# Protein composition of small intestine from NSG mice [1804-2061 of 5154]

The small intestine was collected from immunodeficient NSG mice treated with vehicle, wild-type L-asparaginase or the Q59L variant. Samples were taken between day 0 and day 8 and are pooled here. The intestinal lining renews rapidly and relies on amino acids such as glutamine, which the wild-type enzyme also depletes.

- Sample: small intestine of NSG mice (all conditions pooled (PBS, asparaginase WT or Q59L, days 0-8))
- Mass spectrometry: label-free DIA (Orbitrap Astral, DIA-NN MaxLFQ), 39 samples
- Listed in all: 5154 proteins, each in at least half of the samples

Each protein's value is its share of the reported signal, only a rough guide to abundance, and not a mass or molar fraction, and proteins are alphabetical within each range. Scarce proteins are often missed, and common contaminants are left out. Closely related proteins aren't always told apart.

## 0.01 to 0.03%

| gene | name |
| --- | --- |
| Abcg2 | Broad substrate specificity ATP-binding cassette transporter ABCG2 |
| Adar | Double-stranded RNA-specific adenosine deaminase |
| Adh5 | Alcohol dehydrogenase class-3 |
| Alcam | CD166 antigen |
| Aldh7a1 | Alpha-aminoadipic semialdehyde dehydrogenase |
| Alg5 | Dolichyl-phosphate beta-glucosyltransferase |
| Ap1g2 | AP-1 complex subunit gamma-like 2 |
| Arel1 | Apoptosis-resistant E3 ubiquitin protein ligase 1 |
| Arfgap3 | ADP-ribosylation factor GTPase-activating protein 3 |
| Arl2 | ADP-ribosylation factor-like protein 2 |
| Arl8a | ADP-ribosylation factor-like protein 8A |
| As3mt | Arsenite methyltransferase |
| Asph | Aspartyl/asparaginyl beta-hydroxylase |
| Ass1 | Argininosuccinate synthase |
| Atad1 | Outer mitochondrial transmembrane helix translocase |
| Atp1b1 | Sodium/potassium-transporting ATPase subunit beta-1 |
| Atp8b1 | Phospholipid-transporting ATPase IC |
| Bag5 | BAG family molecular chaperone regulator 5 |
| Baiap2l2 | BAR/IMD domain-containing adapter protein 2-like 2 |
| Brk1 | Protein BRICK1 |
| Bub3 | Mitotic checkpoint protein BUB3 |
| Ccar1 | Cell division cycle and apoptosis regulator protein 1 |
| Cdk11b | Cyclin-dependent kinase 11B |
| Cdkn2aipnl | CDKN2AIP N-terminal-like protein |
| Cfdp1 | Craniofacial development protein 1 |
| Cherp | Calcium homeostasis endoplasmic reticulum protein |
| Cnn3 | Calponin-3 |
| Cnot1 | CCR4-NOT transcription complex subunit 1 |
| Cobl | Protein cordon-bleu |
| Coq9 | Ubiquinone biosynthesis protein COQ9, mitochondrial |
| Coro7 | Coronin-7 |
| Csnk1a1 | Casein kinase I isoform alpha |
| Cstf1 | Cleavage stimulation factor subunit 1 |
| Cstf2 | Cleavage stimulation factor subunit 2 |
| Cyp4f40 | Cytochrome P450, family 4, subfamily f, polypeptide 40 |
| Dad1 | Dolichyl-diphosphooligosaccharide--protein glycosyltransferase subunit DAD1 |
| Dcaf8 | DDB1- and CUL4-associated factor 8 |
| Ddhd2 | Triacylglycerol hydrolase DDHD2 |
| Ddx3x | ATP-dependent RNA helicase DDX3X |
| Dmd | Dystrophin |
| Dnaja1 | DnaJ homolog subfamily A member 1 |
| Dnajc11 | DnaJ homolog subfamily C member 11 |
| Dnajc9 | DnaJ homolog subfamily C member 9 |
| Dpp4 | Dipeptidyl peptidase 4 |
| Dync1li2 | Cytoplasmic dynein 1 light intermediate chain 2 |
| Echdc1 | Ethylmalonyl-CoA decarboxylase |
| Eea1 | Early endosome antigen 1 |
| Eif3k | Eukaryotic translation initiation factor 3 subunit K |
| Emc1 | ER membrane protein complex subunit 1 |
| Emc4 | ER membrane protein complex subunit 4 |
| Etf1 | Eukaryotic peptide chain release factor subunit 1 |
| Fam234a | Protein FAM234A |
| Fmo4 | Dimethylaniline monooxygenase [N-oxide-forming] 4 |
| Gbp2 | Guanylate-binding protein 2 |
| Gcdh | Glutaryl-CoA dehydrogenase, mitochondrial |
| Gigyf2 | GRB10-interacting GYF protein 2 |
| Gip | Gastric inhibitory polypeptide |
| Glg1 | Golgi apparatus protein 1 |
| Gnai2 | Guanine nucleotide-binding protein G(i) subunit alpha-2 |
| Gpkow | G-patch domain and KOW motifs-containing protein |
| Gripap1 | GRIP1-associated protein 1 |
| Gvin1 | Interferon-induced very large GTPase 1 |
| Hmgn2 | Non-histone chromosomal protein HMG-17 |
| Hnrnph3 | Heterogeneous nuclear ribonucleoprotein H3 |
| Ifi204 | Interferon-activable protein 204 |
| Igfbp7 | Insulin-like growth factor-binding protein 7 |
| Ik | Protein Red |
| Ilk | Scaffold protein ILK |
| Ipo4 | Importin-4 |
| Itgb4 | Integrin beta-4 |
| Itih1 | Inter-alpha-trypsin inhibitor heavy chain H1 |
| Ivd | Isovaleryl-CoA dehydrogenase, mitochondrial |
| L1cam | Neural cell adhesion molecule L1 |
| Lama5 | Laminin subunit alpha-5 |
| Larp1b | La ribonucleoprotein 1B |
| Ldah | Lipid droplet-associated hydrolase |
| Lgals3bp | Galectin-3-binding protein |
| Limd1 | LIM domain-containing protein 1 |
| Lrrfip2 | Leucine-rich repeat flightless-interacting protein 2 |
| Lsp1 | Lymphocyte-specific protein 1 |
| Lsr | Lipolysis-stimulated lipoprotein receptor |
| Luc7l2 | Putative RNA-binding protein Luc7-like 2 |
| Luzp1 | Leucine zipper protein 1 |
| Map1a | Microtubule-associated protein 1A |
| Mapk14 | Mitogen-activated protein kinase 14 |
| Max | Protein max |
| Mep1b | Meprin A subunit beta |
| Mgll | Monoglyceride lipase |
| Micu2 | Calcium uptake protein 2, mitochondrial |
| Mlycd | Malonyl-CoA decarboxylase, mitochondrial |
| Mrpl39 | Large ribosomal subunit protein mL39 |
| Mrps31 | Small ribosomal subunit protein mS31 |
| Naaladl1 | Aminopeptidase NAALADL1 |
| Nck1 | SH2/SH3 adapter protein Nck1 |
| Nckap1 | Nck-associated protein 1 |
| Nit2 | Omega-amidase NIT2 |
| Nom1 | Nucleolar MIF4G domain-containing protein 1 |
| Nudcd2 | NudC domain-containing protein 2 |
| Ociad1 | OCIA domain-containing protein 1 |
| Opa1 | Dynamin-like GTPase OPA1, mitochondrial |
| Parp14 | Protein mono-ADP-ribosyltransferase PARP14 |
| Pawr | PRKC apoptosis WT1 regulator protein |
| Pcdh1 | Protocadherin 1 |
| Pcp4l1 | Purkinje cell protein 4-like protein 1 |
| Pdcd5 | Programmed cell death protein 5 |
| Pds5a | Sister chromatid cohesion protein PDS5 homolog A |
| Pigs | GPI-anchor transamidase component PIGS |
| Pigt | GPI-anchor transamidase component PIGT |
| Pitpnb | Phosphatidylinositol transfer protein beta isoform |
| Pitrm1 | Presequence protease, mitochondrial |
| Plcd1 | 1-phosphatidylinositol 4,5-bisphosphate phosphodiesterase delta-1 |
| Plekha6 | Pleckstrin homology domain-containing family A member 6 |
| Pmpcb | Mitochondrial-processing peptidase subunit beta |
| Ppm1g | Protein phosphatase 1G |
| Ppp2r5d | Serine/threonine-protein phosphatase 2A 56 kDa regulatory subunit |
| Ppp3r1 | Calcineurin subunit B type 1 |
| Ppp5c | Serine/threonine-protein phosphatase 5 |
| Prpf3 | U4/U6 small nuclear ribonucleoprotein Prp3 |
| Prpf40a | Pre-mRNA-processing factor 40 homolog A |
| Prrc2c | Protein PRRC2C |
| Psmd4 | 26S proteasome non-ATPase regulatory subunit 4 |
| Purb | Transcriptional regulator protein Pur-beta |
| Pus1 | Pseudouridylate synthase 1 homolog |
| Rab3gap1 | Rab3 GTPase-activating protein catalytic subunit |
| Rad21 | Double-strand-break repair protein rad21 homolog |
| Rap1gds1 | Rap1 GTPase-GDP dissociation stimulator 1 |
| Raver1 | Ribonucleoprotein PTB-binding 1 |
| Rbm26 | RNA-binding protein 26 |
| Rfc5 | Replication factor C subunit 5 |
| Rock2 | Rho-associated protein kinase 2 |
| Rpia | Ribose-5-phosphate isomerase |
| Rragc | Ras-related GTP-binding protein C |
| Scarb2 | Lysosome membrane protein 2 |
| Serpinc1 | Antithrombin-III |
| Slc25a15 | Mitochondrial ornithine transporter 1 |
| Slc25a20 | Mitochondrial carnitine/acylcarnitine carrier protein |
| Slc5a1 | Sodium/glucose cotransporter 1 |
| Smarca4 | SWI/SNF-related matrix-associated actin-dependent regulator of chromatin subfamily A member 4 |
| Smarcd2 | SWI/SNF-related matrix-associated actin-dependent regulator of chromatin subfamily D member 2 |
| Smc3 | Structural maintenance of chromosomes protein 3 |
| Sncg | Gamma-synuclein |
| Snrpb | Small nuclear ribonucleoprotein-associated protein B |
| Sntb2 | Beta-2-syntrophin |
| Sp100 | Nuclear autoantigen Sp-100 |
| Srp54 | Signal recognition particle subunit SRP54 |
| Stam2 | Signal transducing adapter molecule 2 |
| Sugt1 | Protein SGT1 homolog |
| Supt5h | Transcription elongation factor SPT5 |
| Svil | Supervillin |
| Tcerg1 | Transcription elongation regulator 1 |
| Tes | Testin |
| Tm9sf3 | Transmembrane 9 superfamily member 3 |
| Tmem120a | Transmembrane protein 120A |
| Tmlhe | Trimethyllysine dioxygenase, mitochondrial |
| Tnpo1 | Transportin-1 |
| Trim31 | E3 ubiquitin-protein ligase TRIM31 |
| Triobp | TRIO and F-actin-binding protein |
| Tsc22d4 | TSC22 domain family protein 4 |
| Uba5 | Ubiquitin-like modifier-activating enzyme 5 |
| Usp10 | Ubiquitin carboxyl-terminal hydrolase 10 |
| Vapb | Vesicle-associated membrane protein-associated protein B |
| Vbp1 | Prefoldin subunit 3 |
| Vmp1 | Vacuole membrane protein 1 |
| Vps29 | Vacuolar protein sorting-associated protein 29 |
| Vwa5a | von Willebrand factor A domain-containing protein 5A |
| Xpo1 | Exportin-1 |
| Zfr | Zinc finger RNA-binding protein |
| Zzef1 | Zinc finger ZZ-type and EF-hand domain-containing protein 1 |

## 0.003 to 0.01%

| gene | protein name |
| --- | --- |
| Ado | 2-aminoethanethiol dioxygenase |
| Agfg1 | Arf-GAP domain and FG repeat-containing protein 1 |
| Alpi | Alkaline phosphatase |
| Ankfy1 | Rabankyrin-5 |
| Arap1 | Arf-GAP with Rho-GAP domain, ANK repeat and PH domain-containing protein 1 |
| Arih1 | E3 ubiquitin-protein ligase ARIH1 |
| Ccar2 | Cell cycle and apoptosis regulator protein 2 |
| Chm | Rab proteins geranylgeranyltransferase component A 1 |
| Chmp3 | Charged multivesicular body protein 3 |
| Clic4 | Chloride intracellular channel protein 4 |
| Clpx | ATP-dependent clpX-like chaperone, mitochondrial |
| Colgalt1 | Procollagen galactosyltransferase 1 |
| Ctbp1 | C-terminal-binding protein 1 |
| Ctdp1 | RNA polymerase II subunit A C-terminal domain phosphatase |
| Dda1 | DET1- and DDB1-associated protein 1 |
| Dpep1 | Dipeptidase 1 |
| Epcam | Epithelial cell adhesion molecule |
| Epn1 | Epsin-1 |
| Fam83h | Protein FAM83H |
| Fam98c | Family with sequence similarity 98, member C |
| Fyn | Tyrosine-protein kinase Fyn |
| Gfer | FAD-linked sulfhydryl oxidase ALR |
| Ggt1 | Glutathione hydrolase 1 proenzyme |
| Gm12250 | Interferon-gamma-inducible GTPase 10 |
| Gnl3 | Guanine nucleotide-binding protein-like 3 |
| Gtpbp4 | GTP-binding protein 4 |
| Hgs | Hepatocyte growth factor-regulated tyrosine kinase substrate |
| Hmgb3 | High mobility group protein B3 |
| Hp1bp3 | Heterochromatin protein 1-binding protein 3 |
| Htatip2 | Protein HTATIP2 |
| Igbp1 | Immunoglobulin-binding protein 1 |
| Klc2 | Kinesin light chain 2 |
| Ktn1 | Kinectin |
| Lama4 | Laminin subunit alpha-4 |
| Lsm3 | U6 snRNA-associated Sm-like protein LSm3 |
| Ltbp4 | Latent-transforming growth factor beta-binding protein 4 |
| Magohb | Protein mago nashi homolog 2 |
| Matr3 | Matrin-3 |
| Mccc1 | Methylcrotonoyl-CoA carboxylase subunit alpha, mitochondrial |
| Mocos | Molybdenum cofactor sulfurase |
| Mrpl47 | Large ribosomal subunit protein uL29m |
| Myo5b | Unconventional myosin-Vb |
| Ndufaf1 | Complex I intermediate-associated protein 30, mitochondrial |
| Nherf2 | Na(+)/H(+) exchange regulatory cofactor NHE-RF2 |
| Nhsl3 | NHS-like protein 3 |
| Nifk | MKI67 FHA domain-interacting nucleolar phosphoprotein |
| Nit1 | Deaminated glutathione amidase |
| Nmral1 | NmrA-like family domain-containing protein 1 |
| Npc1l1 | NPC1-like intracellular cholesterol transporter 1 |
| Nudt19 | Acyl-coenzyme A diphosphatase NUDT19 |
| Parp9 | Protein mono-ADP-ribosyltransferase PARP9 |
| Pcbd1 | Pterin-4-alpha-carbinolamine dehydratase |
| Phgdh | D-3-phosphoglycerate dehydrogenase |
| Pkp3 | Plakophilin-3 |
| Plxnb2 | Plexin-B2 |
| Ppp1r2 | Protein phosphatase inhibitor 2 |
| Prpf6 | Pre-mRNA-processing factor 6 |
| Psat1 | Phosphoserine aminotransferase |
| Rab4b | Ras-related protein Rab-4B |
| Rbm12 | RNA-binding protein 12 |
| Rbm8a | RNA-binding protein 8A |
| Rfc2 | Replication factor C subunit 2 |
| Rhot2 | Mitochondrial Rho GTPase 2 |
| Ripk1 | Receptor-interacting serine/threonine-protein kinase 1 |
| Rpl27a | Large ribosomal subunit protein uL15 |
| Sephs2 | Selenide, water dikinase 2 |
| Shpk | Sedoheptulokinase |
| Sltm | SAFB-like transcription modulator |
| Spcs2 | Signal peptidase complex subunit 2 |
| Srrm1 | Serine/arginine repetitive matrix protein 1 |
| Srrm2 | Serine/arginine repetitive matrix protein 2 |
| Stam | Signal transducing adapter molecule 1 |
| Stk24 | Serine/threonine-protein kinase 24 |
| Stk3 | Serine/threonine-protein kinase 3 |
| Syn2 | Synapsin-2 |
| Tdrd7 | Tudor domain-containing protein 7 |
| Tp53bp1 | TP53-binding protein 1 |
| Trir | Telomerase RNA component interacting RNase |
| Trnt1 | CCA tRNA nucleotidyltransferase 1, mitochondrial |
| Tsc22d1 | TSC22 domain family protein 1 |
| Tst | Thiosulfate sulfurtransferase |
| Ush1c | Harmonin |
| Utrn | Utrophin |
| Vps36 | Vacuolar protein-sorting-associated protein 36 |
| Vrk1 | Serine/threonine-protein kinase VRK1 |
| Wdr36 | WD repeat domain 36 |
| Wipf1 | WAS/WASL-interacting protein family member 1 |
| Yap1 | Transcriptional coactivator YAP1 |
| Zc3h15 | Zinc finger CCCH domain-containing protein 15 |
| Znfx1 | NFX1-type zinc finger-containing protein 1 |